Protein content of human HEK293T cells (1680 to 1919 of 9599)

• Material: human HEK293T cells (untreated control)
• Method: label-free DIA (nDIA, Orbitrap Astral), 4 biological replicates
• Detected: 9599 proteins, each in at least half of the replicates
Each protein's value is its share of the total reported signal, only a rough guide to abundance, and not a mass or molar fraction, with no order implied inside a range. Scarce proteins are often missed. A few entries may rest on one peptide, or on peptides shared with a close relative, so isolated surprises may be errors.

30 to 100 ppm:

| symbol | protein id |
| --- | --- |
| AAAS | Q9NRG9 |
| AARSD1 | Q9BTE6 |
| AASDHPPT | Q9NRN7 |
| ABHD10 | Q9NUJ1 |
| ACADVL | P49748 |
| ACYP1 | P07311 |
| ADRM1 | Q16186 |
| AFG3L2 | Q9Y4W6 |
| AGK | Q53H12 |
| AIP | O00170 |
| AMPD2 | Q01433 |
| AP2S1 | P53680 |
| ARL8B | Q9NVJ2 |
| ARPC1A | Q92747 |
| ATAD3B | Q5T9A4 |
| ATP1A3 | P13637 |
| ATP6V1E1 | P36543 |
| BCAT1 | P54687 |
| BMS1 | Q14692 |
| BPNT2 | Q9NX62 |
| BROX | Q5VW32 |
| CCDC134 | Q9H6E4 |
| CD2AP | Q9Y5K6 |
| CD2BP2 | O95400 |
| CD55 | P08174 |
| CEBPZ | Q03701 |
| CFAP20 | Q9Y6A4 |
| CHD3 | Q12873 |
| CHLSN | Q9BRJ6 |
| CHMP1B | Q7LBR1 |
| CLASP1 | Q7Z460 |
| CLUH | O75153 |
| COASY | Q13057 |
| COPS5 | Q92905 |
| CRK | P46108 |
| CSNK2A2 | P19784 |
| CSTF1 | Q05048 |
| CSTF2T | Q9H0L4 |
| CTBP1 | Q13363 |
| CUL1 | Q13616 |
| CUL2 | Q13617 |
| CYB5A | P00167 |
| DCPS | Q96C86 |
| DCTN3 | O75935 |
| DDAH1 | O94760 |
| DDX54 | Q8TDD1 |
| DERL1 | Q9BUN8 |
| DNAJC10 | Q8IXB1 |
| DNAJC3 | Q13217 |
| DPP3 | Q9NY33 |
| DR1 | Q01658 |
| DRAP1 | Q14919 |
| DTD1 | Q8TEA8 |
| DUSP3 | P51452 |
| ECI2 | O75521 |
| EHD1 | Q9H4M9 |
| ELP1 | O95163 |
| ELP3 | Q9H9T3 |
| EMC1 | Q8N766 |
| EPS15L1 | Q9UBC2 |
| EXOSC2 | Q13868 |
| FANCI | Q9NVI1 |
| FDXR | P22570 |
| FIP1L1 | Q6UN15 |
| FKBP2 | P26885 |
| FLAD1 | Q8NFF5 |
| FLII | Q13045 |
| GADD45GIP1 | Q8TAE8 |
| GATD3 | P0DPI2 |
| GCLC | P48506 |
| GEMIN5 | Q8TEQ6 |
| GINS4 | Q9BRT9 |
| GLG1 | Q92896 |
| GMPPB | Q9Y5P6 |
| GNL1 | P36915 |
| GNPDA1 | P46926 |
| GORASP2 | Q9H8Y8 |
| GPD2 | P43304 |
| GRWD1 | Q9BQ67 |
| GTF2F1 | P35269 |
| GTF2F2 | P13984 |
| HEBP1 | Q9NRV9 |
| HGS | O14964 |
| HK2 | P52789 |
| HMOX2 | P30519 |
| HYPK | Q9NX55 |
| IARS2 | Q9NSE4 |
| IGF2R | P11717 |
| IMP3 | Q9NV31 |
| INPP5F | Q9Y2H2 |
| IPO8 | O15397 |
| ISG15 | P05161 |
| KCTD12 | Q96CX2 |
| KPNA3 | O00505 |
| KPNA6 | O60684 |
| LAS1L | Q9Y4W2 |
| LRPAP1 | P30533 |
| LSM14A | Q8ND56 |
| LZIC | Q8WZA0 |
| MAGED2 | Q9UNF1 |
| MANSC4 | A6NHS7 |
| MAP2K1 | Q02750 |
| MAP2K2 | P36507 |
| MAPK10 | P53779 |
| MAPK3 | P27361 |
| MCRIP1 | C9JLW8 |
| MDN1 | Q9NU22 |
| METAP1 | P53582 |
| MRPL15 | Q9P015 |
| MRPL16 | Q9NX20 |
| MRPL17 | Q9NRX2 |
| MRPL18 | Q9H0U6 |
| MRPL20 | Q9BYC9 |
| MRPL24 | Q96A35 |
| MRPL37 | Q9BZE1 |
| MRPL39 | Q9NYK5 |
| MRPL49 | Q13405 |
| MRPL50 | Q8N5N7 |
| MRPS15 | P82914 |
| MRPS2 | Q9Y399 |
| MRPS28 | Q9Y2Q9 |
| MT-ATP6 | P00846 |
| MYADM | Q96S97 |
| NAA25 | Q14CX7 |
| NAGK | Q9UJ70 |
| NCAPH | Q15003 |
| NCKAP1 | Q9Y2A7 |
| NDRG1 | Q92597 |
| NDUFA10 | O95299 |
| NDUFB8 | O95169 |
| NDUFC2 | O95298 |
| NDUFS2 | O75306 |
| NDUFV1 | P49821 |
| NECTIN2 | Q92692 |
| NEK9 | Q8TD19 |
| NELFA | Q9H3P2 |
| NKRF | O15226 |
| NMT2 | O60551 |
| NNT | Q13423 |
| NOP16 | Q9Y3C1 |
| NPLOC4 | Q8TAT6 |
| NT5DC1 | Q5TFE4 |
| NUP160 | Q12769 |
| NUP214 | P35658 |
| NUP43 | Q8NFH3 |
| NUP98 | P52948 |
| OGT | O15294 |
| OSBP | P22059 |
| P4HA1 | P13674 |
| PAAF1 | Q9BRP4 |
| PAIP1 | Q9H074 |
| PAPOLA | P51003 |
| PAXX | Q9BUH6 |
| PCBD1 | P61457 |
| PDLIM5 | Q96HC4 |
| PDXK | O00764 |
| PELP1 | Q8IZL8 |
| PGM3 | O95394 |
| PIH1D1 | Q9NWS0 |
| PKN2 | Q16513 |
| PNO1 | Q9NRX1 |
| PNPLA8 | Q9NP80 |
| POLR1D | P0DPB6 |
| POLR2H | P52434 |
| POP1 | Q99575 |
| PPIE | Q9UNP9 |
| PPIL4 | Q8WUA2 |
| PPP1R10 | Q96QC0 |
| PPP1R7 | Q15435 |
| PPP4C | P60510 |
| PRIM2 | P49643 |
| PRPSAP2 | O60256 |
| PSMD10 | O75832 |
| PTCD3 | Q96EY7 |
| PTGFRN | Q9P2B2 |
| PTPN11 | Q06124 |
| PTRH2 | Q9Y3E5 |
| PWP1 | Q13610 |
| QNG1 | Q5T6V5 |
| RAB4A | P20338 |
| RAE1 | P78406 |
| RANBP2 | P49792 |
| RBM34 | P42696 |
| RBM42 | Q9BTD8 |
| RNF2 | Q99496 |
| RWDD1 | Q9H446 |
| SACM1L | Q9NTJ5 |
| SAFB | Q15424 |
| SEC61B | P60468 |
| SHMT1 | P34896 |
| SLC12A2 | P55011 |
| SLC4A7 | Q9Y6M7 |
| SLK | Q9H2G2 |
| SMARCA4 | P51532 |
| SNRPC | P09234 |
| SNX6 | Q9UNH7 |
| SPAG9 | O60271 |
| SPCS3 | P61009 |
| SRSF5 | Q13243 |
| SSR1 | P43307 |
| STXBP3 | O00186 |
| SUCLA2 | Q9P2R7 |
| TACO1 | Q9BSH4 |
| TBRG4 | Q969Z0 |
| THOP1 | P52888 |
| TIMM9 | Q9Y5J7 |
| TMED2 | Q15363 |
| TMEM123 | Q8N131 |
| TMX3 | Q96JJ7 |
| TOMM6 | Q96B49 |
| TOMM70 | O94826 |
| TP53 | P04637 |
| TRMT112 | Q9UI30 |
| TRUB1 | Q8WWH5 |
| TSPAN13 | O95857 |
| TSR1 | Q2NL82 |
| UAP1 | Q16222 |
| UBA5 | Q9GZZ9 |
| UBA6 | A0AVT1 |
| UBE2C | O00762 |
| UBE2T | Q9NPD8 |
| UBR4 | Q5T4S7 |
| UBXN1 | Q04323 |
| UCHL5 | Q9Y5K5 |
| UCK2 | Q9BZX2 |
| UFD1 | Q92890 |
| UFL1 | O94874 |
| UQCRQ | O14949 |
| USP9X | Q93008 |
| VPS29 | Q9UBQ0 |
| VRK1 | Q99986 |
| WDR5 | P61964 |
| YARS2 | Q9Y2Z4 |
| YES1 | P07947 |
| YTHDF2 | Q9Y5A9 |
| ZC3H15 | Q8WU90 |
| ZC3HAV1 | Q7Z2W4 |
| ZCCHC3 | Q9NUD5 |
| ZMPSTE24 | O75844 |
| ZNF326 | Q5BKZ1 |